dop Pup deamidase/depupylase in Mycolicibacterium smegmatis

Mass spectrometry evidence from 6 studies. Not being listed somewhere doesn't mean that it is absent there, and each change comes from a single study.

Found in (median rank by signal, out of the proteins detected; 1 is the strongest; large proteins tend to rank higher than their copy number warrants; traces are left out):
- cultured cells	no. 530 of 3600 (5 studies, 360 to 620)

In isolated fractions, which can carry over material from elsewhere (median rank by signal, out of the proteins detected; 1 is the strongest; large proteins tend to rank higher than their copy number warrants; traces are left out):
- cultured cells, soluble fraction	no. 340 of 1600 (1 study)
- cultured cells, ribosomes	no. 850 of 3100 (1 study)